## Bos taurus GET4 Golgi to ER traffic protein 4 homolog

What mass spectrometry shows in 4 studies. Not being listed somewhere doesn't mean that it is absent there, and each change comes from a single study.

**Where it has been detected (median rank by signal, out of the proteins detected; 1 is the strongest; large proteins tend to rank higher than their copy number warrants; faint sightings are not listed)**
• submandibular gland  no. 1100 of 3100 (1 study)
• myoblasts  no. 1500 of 4800 (1 study)
• sperm  no. 1200 of 2500 (1 study)
• kidney  no. 3300 of 5200 (1 study)